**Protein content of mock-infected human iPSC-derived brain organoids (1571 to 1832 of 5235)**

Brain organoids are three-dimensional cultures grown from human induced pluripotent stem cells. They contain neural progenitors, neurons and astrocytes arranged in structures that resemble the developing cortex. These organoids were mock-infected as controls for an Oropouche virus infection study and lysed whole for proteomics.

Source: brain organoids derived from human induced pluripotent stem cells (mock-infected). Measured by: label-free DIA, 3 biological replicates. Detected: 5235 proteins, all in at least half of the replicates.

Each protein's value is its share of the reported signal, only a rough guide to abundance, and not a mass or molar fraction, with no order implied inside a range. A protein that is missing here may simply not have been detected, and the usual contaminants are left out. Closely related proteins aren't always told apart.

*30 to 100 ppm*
Aladin (AAAS); Acetoacetyl-CoA synthetase (AACS); ATP-binding cassette sub-family E member 1 (ABCE1); Phosphatidylserine lipase ABHD16A (ABHD16A); Abl interactor 2 (ABI2); Acyl-coenzyme A thioesterase 9, mitochondrial (ACOT9); Lysosomal acid phosphatase (ACP2); Alpha-actinin-1 (ACTN1); Gamma-adducin (ADD3); Adenosine kinase (ADK); Activity-dependent neuroprotector homeobox protein (ADNP); Adenylosuccinate lyase (ADSL); Acylglycerol kinase, mitochondrial (AGK); Aminoacyl tRNA synthase complex-interacting multifunctional protein 2 (AIMP2); Aldehyde dehydrogenase family 3 member A2 (ALDH3A2); Delta-1-pyrroline-5-carboxylate dehydrogenase, mitochondrial (ALDH4A1); Ankyrin-2 (ANK2); Rabankyrin-5 (ANKFY1); Methylthioribulose-1-phosphate dehydratase (APIP); cAMP-regulated phosphoprotein 19 (ARPP19); Set1/Ash2 histone methyltransferase complex subunit ASH2 (ASH2L); ATPase family AAA domain-containing protein 3A (ATAD3A); Cysteine protease ATG4B (ATG4B); Plasma membrane calcium-transporting ATPase 2 (ATP2B2); V-type proton ATPase subunit d 1 (ATP6V0D1); BPTF-associated chromatin complex component 1 (BACC1); BAR/IMD domain-containing adapter protein 2 (BAIAP2); Serine hydrolase BPHL (BPHL); Bromodomain-containing protein 3 (BRD3).
Seipin (BSCL2); eIF5-mimic protein 1 (BZW2); VWFA and cache domain-containing protein 1 (CACHD1); Voltage-dependent calcium channel subunit alpha-2/delta-2 (CACNA2D2); Calmodulin-1 (CALM1/CALM2/CALM3); Histone-arginine methyltransferase CARM1 (CARM1); CD63 antigen (CD63); Protein CDV3 homolog (CDV3); CUGBP Elav-like family member 2 (CELF2); Cilia- and flagella-associated protein 20 (CFAP20); Charged multivesicular body protein 1b (CHMP1B); Charged multivesicular body protein 3 (CHMP3); Charged multivesicular body protein 6 (CHMP6); Chloride intracellular channel protein 4 (CLIC4); Clathrin light chain B (CLTB); N-acylneuraminate cytidylyltransferase (CMAS); CCHC-type zinc finger nucleic acid binding protein (CNBP); Calponin-2 (CNN2); Protein canopy homolog 2 (CNPY2); Ciliary neurotrophic factor receptor subunit alpha (CNTFR); Coatomer subunit gamma-1 (COPG1); COP9 signalosome complex subunit 2 (COPS2); Cysteine and glycine-rich protein 2 (CSRP2); Cleavage stimulation factor subunit 2 (CSTF2); Cullin-3 (CUL3); Cullin-4B (CUL4B); NADH-cytochrome b5 reductase 1 (CYB5R1); L-xylulose reductase (DCXR); DDRGK domain-containing protein 1 (DDRGK1).
Putative DENN domain-containing protein 10 B (DENND10P1/DENND10); Delta(24)-sterol reductase (DHCR24); Diablo IAP-binding mitochondrial protein (DIABLO); Endoribonuclease Dicer (DICER1); Dynein axonemal assembly factor 5 (DNAAF5); DnaJ homolog subfamily B member 1 (DNAJB1); DnaJ homolog subfamily B member 11 (DNAJB11); DNA (cytosine-5)-methyltransferase 1 (DNMT1); D-aminoacyl-tRNA deacylase 1 (DTD1); Dual specificity protein phosphatase 3 (DUSP3); Segment polarity protein dishevelled homolog DVL-2 (DVL2); Dynein light chain Tctex-type 1 (DYNLT1); EF-hand domain-containing protein D2 (EFHD2); EH domain-containing protein 1 (EHD1); Histone-lysine N-methyltransferase EHMT2 (EHMT2); Eukaryotic translation initiation factor 4 gamma 3 (EIF4G3); Eukaryotic translation initiation factor 5B (EIF5B); Elongin-B (ELOB); Echinoderm microtubule-associated protein-like 1 (EML1); Protein 4.1 (EPB41); Ephrin type-B receptor 2 (EPHB2); ERI1 exoribonuclease 3 (ERI3); Persulfide dioxygenase ETHE1, mitochondrial (ETHE1); Oxaloacetate tautomerase FAHD2A, mitochondrial (FAHD2A); Protein FAM133B (FAM133B/FAM133A); Ketosamine-3-kinase (FN3KRP); Forkhead box protein K1 (FOXK1); Alpha-ketoglutarate-dependent dioxygenase FTO (FTO); Gamma-aminobutyric acid receptor-associated protein-like 2 (GABARAPL2).
1,4-alpha-glucan-branching enzyme (GBE1); Elongation factor G, mitochondrial (GFM1); Glutamine--fructose-6-phosphate aminotransferase [isomerizing] 1 (GFPT1); ARF GTPase-activating protein GIT1 (GIT1); Guanine nucleotide-binding protein subunit alpha-11 (GNA11); Guanine nucleotide-binding protein-like 1 (GNL1); Glypican-2 (GPC2); General transcription factor 3C polypeptide 4 (GTF3C4); Histidine--tRNA ligase, cytoplasmic (HARS1); 5'-deoxynucleotidase HDDC2 (HDDC2); Haloacid dehalogenase-like hydrolase domain-containing protein 2 (HDHD2); HEAT repeat-containing protein 6 (HEATR6); Probable E3 ubiquitin-protein ligase HECTD4 (HECTD4); 3-hydroxyisobutyrate dehydrogenase, mitochondrial (HIBADH); 3-hydroxyisobutyryl-CoA hydrolase, mitochondrial (HIBCH); Signal peptide peptidase (HM13); High mobility group nucleosome-binding domain-containing protein 5 (HMGN5); Heterogeneous nuclear ribonucleoprotein L-like (HNRNPLL); Hydroxysteroid dehydrogenase-like protein 2 (HSDL2); Isoleucine--tRNA ligase, cytoplasmic (IARS1); Isocitrate dehydrogenase [NAD] subunit alpha, mitochondrial (IDH3A); Isopentenyl-diphosphate Delta-isomerase 1 (IDI1); Integrin alpha-2 (ITGA2); Kinesin-like protein KIF2A (KIF2A); Inner nuclear membrane protein Man1 (LEMD3); Galectin-3-binding protein (LGALS3BP); U6 snRNA-associated Sm-like protein LSm7 (LSM7); U6 snRNA-associated Sm-like protein LSm8 (LSM8); Putative RNA-binding protein Luc7-like 1 (LUC7L).
Mitotic spindle assembly checkpoint protein MAD2A (MAD2L1); Membrane-associated guanylate kinase, WW and PDZ domain-containing protein 1 (MAGI1); Dual specificity mitogen-activated protein kinase kinase 6 (MAP2K6); MAP7 domain-containing protein 1 (MAP7D1); Methionine adenosyltransferase 2 subunit beta (MAT2B); Mapk-regulated corepressor-interacting protein 1 (MCRIP1); Malignant T-cell-amplified sequence 1 (MCTS1); E3 ubiquitin-protein ligase Midline-1 (MID1); Methylmalonyl-CoA mutase, mitochondrial (MMUT); MOB kinase activator 1B (MOB1B); Large ribosomal subunit protein uL2m (MRPL2); DNA mismatch repair protein Msh6 (MSH6); Metastasis-associated protein MTA2 (MTA2); Nucleoprotein (N) from Oropouche virus; Alpha-N-acetylgalactosaminidase (NAGA); N-acetylneuraminate-9-phosphate synthase (NANS); Neuron navigator 1 (NAV1); NBAS subunit of NRZ tethering complex (NBAS); Nuclear cap-binding protein subunit 1 (NCBP1); Nuclear receptor corepressor 1 (NCOR1); Nicastrin (NCSTN); NADH dehydrogenase [ubiquinone] 1 alpha subcomplex subunit 2 (NDUFA2); NADH dehydrogenase [ubiquinone] 1 alpha subcomplex subunit 8 (NDUFA8); NADH dehydrogenase [ubiquinone] iron-sulfur protein 2, mitochondrial (NDUFS2); Ribosome quality control complex subunit NEMF (NEMF); Deaminated glutathione amidase (NIT1); Neuroligin-3 (NLGN3); BOS complex subunit NOMO2 (NOMO2/NOMO3); RNA-binding protein Nova-1 (NOVA1).
COUP transcription factor 2 (NR2F2); 5'-nucleotidase domain-containing protein 2 (NT5DC2); Diphosphoinositol polyphosphate phosphohydrolase 3-beta (NUDT11); Nuclear pore complex protein Nup133 (NUP133); Nucleoporin p54 (NUP54); Nucleoredoxin (NXN); OCIA domain-containing protein 2 (OCIAD2); Protein PAXX (PAXX); Propionyl-CoA carboxylase alpha chain, mitochondrial (PCCA); Pyridoxal kinase (PDXK); Chronophin (PDXP); Phosphoribosylformylglycinamidine synthase (PFAS); Phosphopentomutase (PGM2); Glycerol-3-phosphate phosphatase (PGP); Peptidyl-prolyl cis-trans isomerase NIMA-interacting 4 (PIN4); Phosphatidylinositol 5-phosphate 4-kinase type-2 beta (PIP4K2B); Phosphatidylinositol transfer protein beta isoform (PITPNB); Procollagen-lysine,2-oxoglutarate 5-dioxygenase 1 (PLOD1); Plexin-A1 (PLXNA1); Mitochondrial-processing peptidase subunit alpha (PMPCA); Pogo transposable element with ZNF domain (POGZ); Nuclear envelope pore membrane protein POM 121C (POM121C/POM121); Liprin-beta-2 (PPFIBP2); Protein phosphatase 1A (PPM1A); Protein phosphatase 1 regulatory subunit 14B (PPP1R14B); Phostensin (PPP1R18); Serine/threonine-protein phosphatase 2B catalytic subunit beta isoform (PPP3CB); Serine/threonine-protein phosphatase 6 catalytic subunit (PPP6C); Serine/threonine-protein phosphatase 6 regulatory subunit 3 (PPP6R3).
Interferon-inducible double-stranded RNA-dependent protein kinase activator A (PRKRA); Phosphoribosyl pyrophosphate synthase-associated protein 1 (PRPSAP1); Presenilin-1 (PSEN1); Proteasome activator complex subunit 2 (PSME2); Prostaglandin E synthase 2 (PTGES2); Prostaglandin reductase 1 (PTGR1); Prostaglandin reductase 2 (PTGR2); Inactive tyrosine-protein kinase 7 (PTK7); Pseudouridine-5'-phosphatase (PUDP); Pyrroline-5-carboxylate reductase 3 (PYCR3); Ras-related protein Rab-8B (RAB8B); Geranylgeranyl transferase type-2 subunit alpha (RABGGTA); Histone-binding protein RBBP7 (RBBP7); Retinol dehydrogenase 11 (RDH11); Transcription factor RFX3 (RFX3); Rho-related GTP-binding protein RhoC (RHOC); Protein XRP2 (RP2); Ribosome-binding protein 1 (RRBP1); N-terminal kinase-like protein (SCYL1); Protein transport protein Sec16A (SEC16A); Protein transport protein Sec61 subunit alpha isoform 1 (SEC61A1); Methanethiol oxidase (SELENBP1); Splicing factor 3A subunit 2 (SF3A2); Splicing factor 3B subunit 6 (SF3B6); Endophilin-B2 (SH3GLB2); Protein Shroom2 (SHROOM2); Sodium/myo-inositol cotransporter (SLC5A3); STE20-like serine/threonine-protein kinase (SLK); Stromal membrane-associated protein 1 (SMAP1).
SWI/SNF-related matrix-associated actin-dependent regulator of chromatin subfamily D member 3 (SMARCD3); Structural maintenance of chromosomes protein 2 (SMC2); U5 small nuclear ribonucleoprotein 40 kDa protein (SNRNP40); SNW domain-containing protein 1 (SNW1); Sorting nexin-1 (SNX1); Sorting nexin-2 (SNX2); Protein SON (SON); Spindlin-1 (SPIN1); Serine/arginine-rich splicing factor 11 (SRSF11); Single-stranded DNA-binding protein 2 (SSBP2); Translocon-associated protein subunit delta (SSR4); Signal transducing adapter molecule 1 (STAM); Striatin-interacting protein 1 (STRIP1); E3 ubiquitin-protein ligase CHIP (STUB1); Synaptophysin (SYP); Synaptotagmin-1 (SYT1); TBC1 domain family member 17 (TBC1D17); Tubulin-specific chaperone E (TBCE); Transducin beta-like protein 2 (TBL2); Transcription elongation regulator 1 (TCERG1); THO complex subunit 5 (THOC5); Transducin-like enhancer protein 1 (TLE1); Transducin-like enhancer protein 3 (TLE3); Voltage-gated monoatomic cation channel TMEM109 (TMEM109); Transmembrane protein 65 (TMEM65); Mitochondrial import receptor subunit TOM40 homolog (TOMM40); Mitochondrial import receptor subunit TOM70 (TOMM70); Tripartite motif-containing protein 2 (TRIM2); E3 ubiquitin/ISG15 ligase TRIM25 (TRIM25).
E3 ubiquitin-protein ligase TRIP12 (TRIP12); Translin-associated protein X (TSNAX); Thiosulfate sulfurtransferase (TST); Tubulin--tyrosine ligase-like protein 12 (TTLL12); Thioredoxin domain-containing protein 12 (TXNDC12); Ubiquitin-like modifier-activating enzyme 6 (UBA6); Ubiquitin-associated protein 2-like (UBAP2L); Ubiquitin-conjugating enzyme E2 E3 (UBE2E3); Ubiquitin-conjugating enzyme E2 R2 (UBE2R2); Ubiquitin-conjugating enzyme E2 Z (UBE2Z); Ubiquitin-like protein 4A (UBL4A); Ubiquitin-like domain-containing CTD phosphatase 1 (UBLCP1); Ubiquilin-1 (UBQLN1); Ubiquilin-2 (UBQLN2); E3 ubiquitin-protein ligase UBR4 (UBR4); UBX domain-containing protein 7 (UBXN7); Ubiquitin recognition factor in ER-associated degradation protein 1 (UFD1); E3 UFM1-protein ligase 1 (UFL1); Regulator of nonsense transcripts 1 (UPF1); Ubiquitin carboxyl-terminal hydrolase 24 (USP24); Vacuolar protein sorting-associated protein 18 homolog (VPS18); Vacuolar protein sorting-associated protein 26B (VPS26B); Vacuolar protein sorting-associated protein 52 homolog (VPS52); von Willebrand factor A domain-containing protein 5A (VWA5A); Methylosome protein WDR77 (WDR77); Exportin-T (XPOT); 5'-3' exoribonuclease 2 (XRN2); Zinc finger protein 428 (ZNF428); Zinc finger protein 462 (ZNF462).
Zyxin (ZYX).